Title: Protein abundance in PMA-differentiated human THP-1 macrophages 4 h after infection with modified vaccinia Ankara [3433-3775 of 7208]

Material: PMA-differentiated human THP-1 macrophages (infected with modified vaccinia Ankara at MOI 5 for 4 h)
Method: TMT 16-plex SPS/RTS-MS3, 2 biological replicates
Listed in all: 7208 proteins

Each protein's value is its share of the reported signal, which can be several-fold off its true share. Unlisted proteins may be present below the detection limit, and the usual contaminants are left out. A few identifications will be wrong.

gene_name	matched_species	amount (ppm)
HK3	Homo sapiens	78
MEAK7	Homo sapiens	78
COMMD4	Homo sapiens	78
MT-CO2	Homo sapiens	78
NOC4L	Homo sapiens	78
TOM1	Homo sapiens	78
HUS1	Homo sapiens	78
BLTP2	Homo sapiens	78
RASAL3	Homo sapiens	77
UEVLD	Homo sapiens	77
CLEC3B	Homo sapiens	77
ADPRH	Homo sapiens	77
FUS	Homo sapiens	77
IMPACT	Homo sapiens	77
STBD1	Homo sapiens	77
PDCL3	Homo sapiens	77
TOP3B	Homo sapiens	77
PAPSS2	Homo sapiens	77
MPST	Homo sapiens	77
DCAF7	Homo sapiens	77
GCFC2	Homo sapiens	77
OARD1	Homo sapiens	77
SLC12A6	Homo sapiens	77
WAC	Homo sapiens	77
DTWD1	Homo sapiens	77
CPOX	Homo sapiens	77
MOSPD2	Homo sapiens	77
ATG2B	Homo sapiens	77
CCDC91	Homo sapiens	77
EXOSC7	Homo sapiens	77
NUBPL	Homo sapiens	77
PEX5	Homo sapiens	77
CDK19	Homo sapiens	77
KDM2A	Homo sapiens	77
MAN1B1	Homo sapiens	77
TARS3	Homo sapiens	77
UTP6	Homo sapiens	77
GLTP	Homo sapiens	77
PALS2	Homo sapiens	77
STOM	Homo sapiens	77
FAM98B	Homo sapiens	77
SGK3	Homo sapiens	77
RPA3	Homo sapiens	77
CD22	Homo sapiens	77
THBS4	Homo sapiens	77
EXOSC8	Homo sapiens	77
SMPD2	Homo sapiens	77
LYPLAL1	Homo sapiens	77
SLPI	Homo sapiens	77
RALBP1	Homo sapiens	76
KMT2B	Homo sapiens	76
LSM14A	Homo sapiens	76
ALG2	Homo sapiens	76
POC5	Homo sapiens	76
PSMG2	Homo sapiens	76
GPC4	Homo sapiens	76
KPNA3	Homo sapiens	76
ZNF516	Homo sapiens	76
ATP6AP2	Homo sapiens	76
LZIC	Homo sapiens	76
OTUB1	Homo sapiens	76
TSPO	Homo sapiens	76
TTF2	Homo sapiens	76
ARF4	Homo sapiens	76
LANCL2	Homo sapiens	76
FPGT	Homo sapiens	76
MLH1	Homo sapiens	76
DGCR8	Homo sapiens	76
DNAJB14	Homo sapiens	76
SAP30	Homo sapiens	76
RFC4	Homo sapiens	76
TSC22D4	Homo sapiens	76
RPP38	Homo sapiens	76
PHYH	Homo sapiens	76
COMMD7	Homo sapiens	76
NIPSNAP2	Homo sapiens	76
ALDH4A1	Homo sapiens	76
OPG185	Vaccinia virus	76
RNPC3	Homo sapiens	76
ARID4B	Homo sapiens	76
GMEB1	Homo sapiens	76
CIP2A	Homo sapiens	76
DDX54	Homo sapiens	76
NFATC2	Homo sapiens	76
HM13	Homo sapiens	75
PRRC2B	Homo sapiens	75
GFPT2	Homo sapiens	75
GAS6	Homo sapiens	75
RENBP	Homo sapiens	75
PIP5K1C	Homo sapiens	75
TIMMDC1	Homo sapiens	75
PPAN	Homo sapiens	75
MYO9A	Homo sapiens	75
CLPTM1L	Homo sapiens	75
TTC5	Homo sapiens	75
PTGR3	Homo sapiens	75
ZYG11B	Homo sapiens	75
ENOPH1	Homo sapiens	75
KIAA0930	Homo sapiens	75
PDE3B	Homo sapiens	75
JARID2	Homo sapiens	75
ARHGAP17	Homo sapiens	75
PLD3	Homo sapiens	75
TOE1	Homo sapiens	75
ACOT2	Homo sapiens	75
AKR1C2	Homo sapiens	75
CHKA	Homo sapiens	75
PCYOX1L	Homo sapiens	75
FDXR	Homo sapiens	75
DAXX	Homo sapiens	75
FRG1	Homo sapiens	75
RPAP2	Homo sapiens	75
DR1	Homo sapiens	75
NDUFA12	Homo sapiens	75
PRMT9	Homo sapiens	75
KDM4A	Homo sapiens	75
ERI3	Homo sapiens	75
GNAQ	Homo sapiens	75
NECTIN2	Homo sapiens	75
SCAMP3	Homo sapiens	75
KCTD12	Homo sapiens	74
CD47	Homo sapiens	74
PRCP	Homo sapiens	74
TNFAIP8L3	Homo sapiens	74
RAPGEF1	Homo sapiens	74
FAM136A	Homo sapiens	74
AK1	Homo sapiens	74
COMMD5	Homo sapiens	74
MRPL50	Homo sapiens	74
ZNF706	Homo sapiens	74
SLC2A1	Homo sapiens	74
USP19	Homo sapiens	74
ECM1	Homo sapiens	74
GOPC	Homo sapiens	74
COQ8A	Homo sapiens	74
DDX59	Homo sapiens	74
SLC27A1	Homo sapiens	74
ALAS1	Homo sapiens	74
RNF123	Homo sapiens	74
PPP2R5E	Homo sapiens	74
QSOX2	Homo sapiens	74
LEMD2	Homo sapiens	74
ABHD6	Homo sapiens	73
GGA3	Homo sapiens	73
ABHD12	Homo sapiens	73
TUSC2	Homo sapiens	73
ACADSB	Homo sapiens	73
UCHL3	Homo sapiens	73
PPIL1	Homo sapiens	73
HSPA13	Homo sapiens	73
RFC1	Homo sapiens	73
ARFIP2	Homo sapiens	73
C18orf21	Homo sapiens	73
OXA1L	Homo sapiens	73
NKTR	Homo sapiens	73
NCOA3	Homo sapiens	73
ZNF592	Homo sapiens	73
AKAP1	Homo sapiens	73
TTC17	Homo sapiens	73
AGO3	Homo sapiens	73
HIRIP3	Homo sapiens	73
GCDH	Homo sapiens	73
UBE2G1	Homo sapiens	73
MPC2	Homo sapiens	73
CELF1	Homo sapiens	73
LTV1	Homo sapiens	73
CYBC1	Homo sapiens	73
TRPV2	Homo sapiens	73
LMBRD2	Homo sapiens	73
SNCB	Homo sapiens	73
PAIP1	Homo sapiens	72
DDAH1	Homo sapiens	72
CSNK2A2	Homo sapiens	72
RABEP2	Homo sapiens	72
BCS1L	Homo sapiens	72
C5orf22	Homo sapiens	72
ATP11C	Homo sapiens	72
TNS1	Homo sapiens	72
SRPK1	Homo sapiens	72
OSBPL2	Homo sapiens	72
URGCP	Homo sapiens	72
VPS51	Homo sapiens	72
TJAP1	Homo sapiens	72
TUBGCP6	Homo sapiens	72
TRMU	Homo sapiens	72
VAMP8	Homo sapiens	72
MAN2B2	Homo sapiens	72
ITGA6	Homo sapiens	72
NDUFB10	Homo sapiens	72
KIF21A	Homo sapiens	72
RND3	Homo sapiens	72
OSBPL9	Homo sapiens	72
ZC3HC1	Homo sapiens	72
DOK1	Homo sapiens	72
AFTPH	Homo sapiens	72
SIPA1	Homo sapiens	72
ATP6V1G1	Homo sapiens	71
NCOA6	Homo sapiens	71
BRAP	Homo sapiens	71
ABCC4	Homo sapiens	71
MRPS25	Homo sapiens	71
FTO	Homo sapiens	71
HNRNPH2	Homo sapiens	71
NCOA5	Homo sapiens	71
CYLD	Homo sapiens	71
SNAPIN	Homo sapiens	71
UHRF2	Homo sapiens	71
PMVK	Homo sapiens	71
RPUSD4	Homo sapiens	71
HDDC2	Homo sapiens	71
MTERF3	Homo sapiens	71
TRPM2	Homo sapiens	71
MVA186R	Vaccinia virus	71
MRPL32	Homo sapiens	71
TMEM87B	Homo sapiens	71
RAB3A	Homo sapiens	71
NOSIP	Homo sapiens	71
RER1	Homo sapiens	71
PPOX	Homo sapiens	71
HYPK	Homo sapiens	71
CCDC92	Homo sapiens	71
DGKH	Homo sapiens	71
JPT2	Homo sapiens	71
EEF1E1	Homo sapiens	71
MAPRE2	Homo sapiens	70
ZFYVE1	Homo sapiens	70
DNAJA3	Homo sapiens	70
APOBEC3G	Homo sapiens	70
LMO7	Homo sapiens	70
SATB1	Homo sapiens	70
RMC1	Homo sapiens	70
COL9A2	Homo sapiens	70
CRYZL1	Homo sapiens	70
PRKAB1	Homo sapiens	70
HSPA2	Homo sapiens	70
TOR4A	Homo sapiens	70
REXO2	Homo sapiens	70
THBS1	Homo sapiens	70
SPECC1	Homo sapiens	70
ADD1	Homo sapiens	70
ARFGAP1	Homo sapiens	70
USP48	Homo sapiens	70
RSRC2	Homo sapiens	70
ZFAND6	Homo sapiens	70
DNAJC16	Homo sapiens	70
METTL16	Homo sapiens	70
FLOT1	Homo sapiens	70
IRAK2	Homo sapiens	70
ECSIT	Homo sapiens	70
QNG1	Homo sapiens	70
TDRD3	Homo sapiens	70
GOLT1B	Homo sapiens	70
MRRF	Homo sapiens	70
NDUFB5	Homo sapiens	70
WDR19	Homo sapiens	69
VPS18	Homo sapiens	69
SNUPN	Homo sapiens	69
OSBPL11	Homo sapiens	69
VPS26B	Homo sapiens	69
PELO	Homo sapiens	69
SEC62	Homo sapiens	69
RIOK1	Homo sapiens	69
ACTR8	Homo sapiens	69
SDF4	Homo sapiens	69
ITGB3	Homo sapiens	69
KIF3B	Homo sapiens	69
CIAO1	Homo sapiens	69
GNAI3	Homo sapiens	69
RIN1	Homo sapiens	69
ZRANB2	Homo sapiens	69
PTRHD1	Homo sapiens	69
SRFBP1	Homo sapiens	69
TRAF1	Homo sapiens	69
CRELD2	Homo sapiens	69
PLEKHM2	Homo sapiens	69
ARHGEF40	Homo sapiens	69
RFX1	Homo sapiens	69
TP53RK	Homo sapiens	69
TMED4	Homo sapiens	69
PPP4R2	Homo sapiens	69
BCKDK	Homo sapiens	69
TMCO1	Homo sapiens	69
DENND1C	Homo sapiens	69
TRIOBP	Homo sapiens	69
RPRD1B	Homo sapiens	69
C17orf75	Homo sapiens	68
TPM1	Homo sapiens	68
PCNP	Homo sapiens	68
KDSR	Homo sapiens	68
MLYCD	Homo sapiens	68
ARMC1	Homo sapiens	68
CASS4	Homo sapiens	68
CDK12	Homo sapiens	68
NAA40	Homo sapiens	68
ACBD5	Homo sapiens	68
BUB3	Homo sapiens	68
SIRT2	Homo sapiens	68
NDUFS5	Homo sapiens	68
FN3KRP	Homo sapiens	68
PSME3IP1	Homo sapiens	68
ITCH	Homo sapiens	68
PARVA	Homo sapiens	68
AREL1	Homo sapiens	68
STRN4	Homo sapiens	68
ATP9B	Homo sapiens	68
BRAT1	Homo sapiens	68
MRAS	Homo sapiens	68
CHCHD2P9	Homo sapiens	68
CRABP2	Homo sapiens	68
UBA5	Homo sapiens	68
BABAM2	Homo sapiens	68
TM9SF2	Homo sapiens	68
GM2A	Homo sapiens	68
MVA057	Vaccinia virus	68
FIG4	Homo sapiens	68
DNAH9	Homo sapiens	68
PEX3	Homo sapiens	68
TM9SF4	Homo sapiens	68
EP300	Homo sapiens	67
PPFIA2	Homo sapiens	67
PIH1D1	Homo sapiens	67
CYB5A	Homo sapiens	67
RAB5A	Homo sapiens	67
LSM7	Homo sapiens	67
TBCK	Homo sapiens	67
MARCKSL1	Homo sapiens	67
CBFB	Homo sapiens	67
DPH6	Homo sapiens	67
CCS	Homo sapiens	67
FAM193B	Homo sapiens	67
TRIM23	Homo sapiens	67
RAP1B	Homo sapiens	67
ZNF326	Homo sapiens	67
NME7	Homo sapiens	67
CHD5	Homo sapiens	67
RIDA	Homo sapiens	67
RBM15B	Homo sapiens	67
APOOL	Homo sapiens	67
CENPH	Homo sapiens	67
TAF6	Homo sapiens	67
ISG20L2	Homo sapiens	67
BAX	Homo sapiens	67
EXOSC2	Homo sapiens	67